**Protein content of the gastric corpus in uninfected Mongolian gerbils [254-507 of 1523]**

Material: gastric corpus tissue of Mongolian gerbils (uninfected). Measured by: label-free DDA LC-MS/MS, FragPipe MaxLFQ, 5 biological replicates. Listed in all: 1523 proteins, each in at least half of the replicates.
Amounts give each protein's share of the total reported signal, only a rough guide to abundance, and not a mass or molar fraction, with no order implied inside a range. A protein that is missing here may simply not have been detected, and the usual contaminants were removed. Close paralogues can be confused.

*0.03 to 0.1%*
ACTR1A (Alpha-centractin) from Canis lupus; HNRNPK (Heterogeneous nuclear ribonucleoprotein K) from Pongo abelii; NP_001178526.1 (pre-mRNA-splicing factor ATP-dependent RNA helicase DHX15); RAB11A (Ras-related protein Rab-11A) from Canis lupus; Rab1b (Ras-related protein Rab-1B) from Mus musculus; Rpl17 (Large ribosomal subunit protein uL22) from Mus musculus; Rps20 (Small ribosomal subunit protein uS10) from Rattus norvegicus; Vamp2 (Vesicle-associated membrane protein 2) from Mus musculus; WP_065392557.1 (30S ribosomal protein S13); WP_079866251.1 (40S ribosomal protein S28); WP_108997854.1 (50S ribosomal protein L14); XP_003495161.1 (coactosin-like protein).
XP_006986315.1 (60S ribosomal protein L13a isoform X1); XP_021481951.1 (keratin, type I cytoskeletal 19); XP_021482200.1 (retinal dehydrogenase 1); XP_021482360.1 (T-complex protein 1 subunit delta); XP_021482784.1 (cytoplasmic aconitate hydratase); XP_021483297.1 (vimentin); XP_021485967.1 (60S ribosomal protein L21-like, partial); XP_021486433.1 (dolichyl-diphosphooligosaccharide--protein glycosyltransferase 48 kDa subunit); XP_021487485.1 (60S acidic ribosomal protein P0); XP_021487718.1 (vigilin); XP_021488536.1 (laminin subunit gamma-1); XP_021489076.1 (alcohol dehydrogenase).
XP_021489097.1 (peroxiredoxin-1); XP_021489123.1 (cathepsin D); XP_021489735.1 (translocon-associated protein subunit gamma); XP_021489850.1 (dihydrolipoyllysine-residue succinyltransferase component of 2-oxoglutarate dehydrogenase complex, mitochondrial); XP_021490248.1 (annexin A4); XP_021490275.1 (NADH dehydrogenase [ubiquinone] flavoprotein 1, mitochondrial); XP_021490308.1 (unconventional myosin-Ic isoform X3); XP_021490456.1 (NADH dehydrogenase [ubiquinone] 1 subunit C2); XP_021491065.1 (trifunctional enzyme subunit beta, mitochondrial); XP_021491088.1 (ATP synthase subunit d, mitochondrial); XP_021491327.1 (cytochrome b-c1 complex subunit 2, mitochondrial); XP_021491800.1 (transmembrane protein 109).
XP_021492230.1 (fatty acid-binding protein, heart); XP_021492246.1 (tubulointerstitial nephritis antigen-like); XP_021492716.1 (triosephosphate isomerase); XP_021492860.1 (adenylate kinase 2, mitochondrial isoform X1); XP_021493031.1 (heat shock 70 kDa protein 4); XP_021493615.1 (coatomer subunit delta); XP_021494315.1 (V-set and immunoglobulin domain-containing protein 2); XP_021494780.1 (PDZ and LIM domain protein 7 isoform X1); XP_021494794.1 (drebrin isoform X1); XP_021495109.1 (sodium/potassium-transporting ATPase subunit beta-1); XP_021495916.1 (glutathione S-transferase omega-1); XP_021497071.1 (succinate-semialdehyde dehydrogenase, mitochondrial).
XP_021497108.1; XP_021497473.1 (asparagine--tRNA ligase, cytoplasmic isoform X1); XP_021497539.1 (basigin isoform X1); XP_021497589.1 (polypyrimidine tract-binding protein 1 isoform X1); XP_021497943.1 (peroxiredoxin-5, mitochondrial); XP_021498383.1 (lipoamide acyltransferase component of branched-chain alpha-keto acid dehydrogenase complex, mitochondrial); XP_021498583.1 (catenin delta-1 isoform X7); XP_021498829.1 (protein kinase C and casein kinase substrate in neurons protein 2 isoform X4); XP_021499012.1 (fermitin family homolog 2 isoform X3); XP_021499408.1 (NADH dehydrogenase [ubiquinone] 1 beta subcomplex subunit 9); XP_021499531.1 (heterogeneous nuclear ribonucleoprotein U); XP_021500381.1 (enoyl-CoA delta isomerase 1, mitochondrial).
XP_021501272.1 (succinate--CoA ligase); XP_021501393.1 (spectrin alpha chain, non-erythrocytic 1 isoform X4); XP_021502150.1 (catenin alpha-1); XP_021502192.1 (NADH dehydrogenase [ubiquinone] 1 alpha subcomplex subunit 6); XP_021502594.1 (spectrin beta chain, non-erythrocytic 1 isoform X2); XP_021502976.1 (filamin-B isoform X1); XP_021503483.1 (periostin isoform X1); XP_021503772.1 (selenium-binding protein 1); XP_021504302.1 (general vesicular transport factor p115 isoform X1); XP_021505272.1 (NADH dehydrogenase [ubiquinone] 1 beta subcomplex subunit 8, mitochondrial); XP_021505602.1 (NADH dehydrogenase [ubiquinone] 1 beta subcomplex subunit 5, mitochondrial); XP_021506330.1 (flavin reductase (NADPH)).
XP_021507246.1 (LETM1 and EF-hand domain-containing protein 1, mitochondrial); XP_021508430.1 (huntingtin-interacting protein 1-related protein); XP_021508551.1 (heterogeneous nuclear ribonucleoprotein M isoform X1); XP_021510123.1 (monocarboxylate transporter 2); XP_021511498.1 (collagen alpha-1(II) chain isoform X1); XP_021512038.1 (B-cell receptor-associated protein 31); XP_021513175.1 (2-oxoisovalerate dehydrogenase subunit alpha, mitochondrial); XP_021513616.1 (protein MAL2); XP_021514346.1 (plectin isoform X13); XP_021514705.1 (methylmalonyl-CoA mutase, mitochondrial); XP_021515065.1 (cell surface glycoprotein MUC18 isoform X1); XP_021517331.1 (calponin-3).
XP_021518187.1 (laminin subunit alpha-4); XP_021518273.1 (signal recognition particle subunit SRP72); XP_021518735.1 (tenascin-X-like, partial); XP_021518853.1 (peptidyl-prolyl cis-trans isomerase F, mitochondrial); XP_021518899.1 (protein disulfide-isomerase A4); XP_021518940.1 (cytochrome b-c1 complex subunit 1, mitochondrial); XP_021519062.1 (repetin-like); XP_021519107.1 (acetyl-coenzyme A synthetase 2-like, mitochondrial); XP_021519747.1 (60S ribosomal protein L14); XP_021519964.1 (tensin-1 isoform X1); XP_021520439.1 (eukaryotic translation initiation factor 3 subunit A); XP_021520496.1 (four and a half LIM domains protein 1 isoform X3).
YP_008994658.1 (cytochrome c oxidase subunit II); YWHAB (14-3-3 protein beta/alpha) from Pongo abelii; YWHAE (14-3-3 protein epsilon) from Gallus gallus.

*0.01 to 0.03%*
Eif4a2 (Eukaryotic initiation factor 4A-II) from Rattus norvegicus; GNB1 (Guanine nucleotide-binding protein G(I)/G(S)/G(T) subunit beta-1) from Canis lupus; Hnrnpl (Heterogeneous nuclear ribonucleoprotein L) from Rattus norvegicus; NP_001006180.1 (ubiquitin-conjugating enzyme E2 L3); NP_001007505.1 (ras-related protein Rab-14); NP_001012828.2 (ubiquitin-conjugating enzyme E2 N); NP_001107212.1 (septin-7 isoform b); NP_001139599.1 (clathrin heavy chain 1).
NP_001264172.1 (40S ribosomal protein S5 isoform 1); Phb1 (Prohibitin 1) from Mus musculus; Ppp2r1a (Serine/threonine-protein phosphatase 2A 65 kDa regulatory subunit A alpha isoform) from Mus musculus; Prpf19 (Pre-mRNA-processing factor 19) from Mus musculus; RAB2A (Ras-related protein Rab-2A) from Canis lupus; RACK1 (Small ribosomal subunit protein RACK1) from Gallus gallus; Rhoa (Transforming protein RhoA) from Mus musculus; WP_063516867.1 (30S ribosomal protein S4).
XP_004658717.1 (60S ribosomal protein L9); XP_005361430.1 (septin-2); XP_006974942.1 (MOB-like protein phocein); XP_006976104.1 (proteasome subunit alpha type-7); XP_011735389.1 (ras-related protein Rap-1A isoform X3); XP_021482290.1 (60S ribosomal protein L5 isoform X1); XP_021482429.1 (collagen alpha-1(XII) chain, partial); XP_021482505.1 (cordon-bleu protein-like 1).
XP_021482556.1 (thymopoietin isoform X3); XP_021482728.1 (pyruvate dehydrogenase E1 component subunit alpha, somatic form, mitochondrial); XP_021483119.1 (phosphoglucomutase-like protein 5); XP_021483123.1 (ATP-dependent RNA helicase DDX3X isoform X1); XP_021483678.1 (staphylococcal nuclease domain-containing protein 1-like, partial); XP_021485110.1 (integrin alpha-1-like, partial); XP_021485612.1 (filaggrin-like, partial); XP_021486001.1 (non-POU domain-containing octamer-binding protein-like).
XP_021486195.1 (NAD(P) transhydrogenase, mitochondrial-like, partial); XP_021486328.1 (perilipin-4-like, partial); XP_021486451.1 (heterochromatin protein 1-binding protein 3 isoform X3); XP_021486809.1 (adenine phosphoribosyltransferase); XP_021487023.1 (sarcoplasmic/endoplasmic reticulum calcium ATPase 2); XP_021487490.1 (short-chain specific acyl-CoA dehydrogenase, mitochondrial); XP_021487940.1 (very-long-chain enoyl-CoA reductase); XP_021488159.1 (cadherin-1 isoform X1).
XP_021488189.1 (probable D-lactate dehydrogenase, mitochondrial); XP_021488414.1 (cytochrome b-c1 complex subunit 9); XP_021488478.1 (3-hydroxyisobutyrate dehydrogenase, mitochondrial); XP_021488727.1 (sorbin and SH3 domain-containing protein 1 isoform X4); XP_021488773.1 (thioredoxin domain-containing protein 5); XP_021488775.1 (desmoplakin isoform X1); XP_021488839.1 (acyl-CoA dehydrogenase family member 10); XP_021489306.1 (calpain-2 catalytic subunit).
XP_021489444.1 (plasma membrane calcium-transporting ATPase 4 isoform X2); XP_021489798.1 (isochorismatase domain-containing protein 1); XP_021489818.1 (transmembrane emp24 domain-containing protein 10); XP_021489919.1 (endoplasmic reticulum metallopeptidase 1 isoform X1); XP_021490348.1 (synemin isoform X1); XP_021490649.1 (LIM domain and actin-binding protein 1); XP_021490787.1 (lipoma-preferred partner, partial); XP_021490808.1 (aldose reductase-related protein 2).
XP_021491064.1 (trifunctional enzyme subunit alpha, mitochondrial); XP_021491101.1 (ras-related protein Rab-10); XP_021491210.1 (C-1-tetrahydrofolate synthase, cytoplasmic); XP_021491286.1 (endoplasmic reticulum-Golgi intermediate compartment protein 1); XP_021491395.1 (T-complex protein 1 subunit alpha); XP_021491401.1 (acetyl-CoA acetyltransferase, cytosolic); XP_021491446.1 (glycerol-3-phosphate dehydrogenase 1-like protein); XP_021491449.1 (programmed cell death 6-interacting protein isoform X2).
XP_021491460.1 (bifunctional glutamate/proline--tRNA ligase); XP_021491573.1 (mitogen-activated protein kinase 3); XP_021491837.1 (alpha-2-HS-glycoprotein); XP_021492435.1 (KH domain-containing, RNA-binding, signal transduction-associated protein 1); XP_021493178.1 (voltage-dependent anion-selective channel protein 2); XP_021493185.1 (adenosine kinase); XP_021493208.1 (collagen alpha-1(IV) chain); XP_021493656.1 (E3 ubiquitin-protein ligase NEDD4 isoform X1).
XP_021493666.1 (60S ribosomal protein L18a); XP_021494019.1 (ubiquitin-like protein fubi and ribosomal protein S30); XP_021494215.1 (eukaryotic translation initiation factor 4 gamma 1 isoform X1); XP_021495374.1 (microtubule-associated protein RP/EB family member 1); XP_021495698.1 (protein Niban isoform X1); XP_021496068.1 (septin-9 isoform X2); XP_021496278.1 (isovaleryl-CoA dehydrogenase, mitochondrial); XP_021496496.1 (NADH dehydrogenase [ubiquinone] iron-sulfur protein 3, mitochondrial).
XP_021496824.1 (synaptic vesicle membrane protein VAT-1 homolog isoform X1); XP_021496841.1 (cytochrome c oxidase assembly factor 3 homolog, mitochondrial); XP_021498492.1 (phosphatidylethanolamine-binding protein 1); XP_021499239.1 (non-histone chromosomal protein HMG-17); XP_021499459.1 (dynamin-2 isoform X1); XP_021499669.1 (syntaxin-12); XP_021500049.1 (sorting nexin-3 isoform X1); XP_021500086.1 (vesicle-associated membrane protein-associated protein B/C).
XP_021500105.1 (propionyl-CoA carboxylase alpha chain, mitochondrial isoform X1); XP_021500484.1 (splicing factor, proline- and glutamine-rich isoform X1); XP_021500777.1 (isocitrate dehydrogenase); XP_021500990.1 (RNA binding motif protein, X-linked-like-1); XP_021501318.1 (fatty acid-binding protein, adipocyte); XP_021501729.1 (coronin-1C); XP_021501764.1 (protein transport protein Sec31A isoform X5); XP_021501898.1 (epidermal growth factor receptor kinase substrate 8-like protein 2).
XP_021502012.1 (laminin subunit alpha-5); XP_021502587.1 (selenocysteine lyase isoform X2); XP_021503007.1 (pyruvate dehydrogenase E1 component subunit beta, mitochondrial); XP_021503503.1 (NADH dehydrogenase [ubiquinone] 1 alpha subcomplex subunit 12); XP_021503751.1 (high mobility group protein B2); XP_021505278.1 (coatomer subunit beta); XP_021506446.1 (guanine nucleotide-binding protein); XP_021506483.1 (pyridoxal-dependent decarboxylase domain-containing protein 1 isoform X4).
XP_021507431.1 (T-complex protein 1 subunit epsilon); XP_021507521.1 (heterogeneous nuclear ribonucleoprotein U-like protein 2); XP_021507954.1 (heterogeneous nuclear ribonucleoproteins C1/C2 isoform X1); XP_021508391.1 (succinyl-CoA:3-ketoacid coenzyme A transferase 1, mitochondrial-like); XP_021509188.1 (secretory carrier-associated membrane protein 2 isoform X1); XP_021509716.1 (synaptopodin-2-like); XP_021509721.1 (vesicle-associated membrane protein 8); XP_021509779.1 (endoplasmic reticulum resident protein 44).
XP_021509964.1 (kinesin-like protein KIF13B); XP_021510354.1 (dihydropyrimidinase-related protein 2 isoform X1); XP_021511887.1 (coronin-1B); XP_021511969.1 (serpin H1); XP_021512015.1 (vesicle-associated membrane protein 3); XP_021512125.1 (F-actin-capping protein subunit beta); XP_021512255.1 (staphylococcal nuclease domain-containing protein 1); XP_021512905.1 (protein NipSnap homolog 2 isoform X1).
XP_021513163.1 (cytochrome P450 2S1 isoform X1); XP_021513205.1 (polyadenylate-binding protein 1); XP_021513849.1 (NADH dehydrogenase [ubiquinone] 1 beta subcomplex subunit 6); XP_021513946.1 (catenin beta-1); XP_021514133.1 (histidine triad nucleotide-binding protein 2, mitochondrial); XP_021514313.1 (dihydrolipoyllysine-residue acetyltransferase component of pyruvate dehydrogenase complex, mitochondrial); XP_021514441.1 (catalase); XP_021514453.1 (ATP synthase F(0) complex subunit B1, mitochondrial).
XP_021514664.1 (signal peptidase complex subunit 2); XP_021514767.1 (thioredoxin-dependent peroxide reductase, mitochondrial); XP_021515209.1 (60S ribosomal protein L29-like); XP_021515377.1 (beta-1-syntrophin, partial); XP_021515490.1 (aspartyl/asparaginyl beta-hydroxylase isoform X1); XP_021515624.1 (elongation factor 1-delta isoform X5); XP_021515737.1 (actin-related protein 2/3 complex subunit 1A); XP_021515807.1 (succinyl-CoA:3-ketoacid coenzyme A transferase 1, mitochondrial, partial).
XP_021516088.1 (septin-11 isoform X4); XP_021516235.1 (palladin isoform X1); XP_021516256.1 (tenascin isoform X3); XP_021516650.1 (hexokinase-1); XP_021517230.1 (histone-lysine N-methyltransferase 2C isoform X1); XP_021517279.1 (probable ATP-dependent RNA helicase DDX17 isoform X1); XP_021517586.1 (platelet glycoprotein 4); XP_021518271.1 (multifunctional protein ADE2).
XP_021518520.1 (actin-related protein 3-like); XP_021518852.1 (annexin A11); XP_021519106.1 (glycogen phosphorylase, brain form-like, partial); XP_021519206.1 (microtubule-associated protein 4 isoform X1); XP_021519247.1 (propionyl-CoA carboxylase beta chain, mitochondrial, partial); XP_021519411.1 (fumarate hydratase, mitochondrial, partial); XP_021519523.1; XP_021519572.1 (fructose-bisphosphate aldolase B).
XP_021519595.1 (protein-glutamine gamma-glutamyltransferase 2); XP_021519664.1 (28S ribosomal protein S36, mitochondrial); XP_021520554.1 (tubulin alpha-4A chain).